Mus musculus Dcaf8l (DDB1 and CUL4 associated factor 8 like)

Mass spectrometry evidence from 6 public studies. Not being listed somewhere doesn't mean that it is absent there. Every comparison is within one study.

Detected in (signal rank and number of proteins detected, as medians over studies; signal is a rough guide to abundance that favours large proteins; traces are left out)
• Ba/F3 cells | rank 2300 of 4900 (3 studies, 1700 to 2300)
• testis | rank 5200 of 9600 (2 studies, 4500 to 5900)

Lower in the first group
• quizartinib (24 h) vs untreated [mouse Ba/F3 cells expressing FLT3-ITD with the insertion in the juxtamembrane domain]: 1.6x (n=4)
• medium from Atg7 knockout adipocytes vs medium from wild type adipocytes, both on high-fat diet [medium conditioned for 24 h by gonadal white adipose tissue adipocytes from high-fat-diet-fed mice]: 2.3x (n=4)

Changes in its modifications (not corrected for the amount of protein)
• S18 and/or S21 phosphorylation (A2AHY8): Ybx1 shRNA knockdown vs non-targeting shRNA [mouse Ba/F3 pro-B cells expressing JAK2 V617F]: 1.7x higher (n=4)